Peptidyl-prolyl cis-trans isomerase (BT_3848), Bacteroides thetaiotaomicron

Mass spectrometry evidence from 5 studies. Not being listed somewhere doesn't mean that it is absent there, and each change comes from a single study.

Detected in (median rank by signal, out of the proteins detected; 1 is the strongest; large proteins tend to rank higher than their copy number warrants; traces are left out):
* cultured cells: #400 of 1900 (4 studies, 150 to 680)
* cultured cells (Bacteroides thetaiotaomicron with Agathobacter rectalis): #430 of 2000 (1 study)

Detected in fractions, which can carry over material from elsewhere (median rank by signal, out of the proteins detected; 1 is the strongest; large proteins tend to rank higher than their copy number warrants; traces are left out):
* cultured cells, membranes: #440 of 3200 (1 study)